== Labeo rohita ROHU_009367 (GTP-binding nuclear protein Ran) ==

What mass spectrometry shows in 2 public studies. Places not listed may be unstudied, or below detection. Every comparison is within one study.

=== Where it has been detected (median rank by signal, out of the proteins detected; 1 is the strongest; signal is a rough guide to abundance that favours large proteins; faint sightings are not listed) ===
* kidney (Labeo rohita with Edwardsiella tarda) — #100 of 660 (1 study)
* kidney — #210 of 820 (1 study)
* intestine — #580 of 2000 (1 study)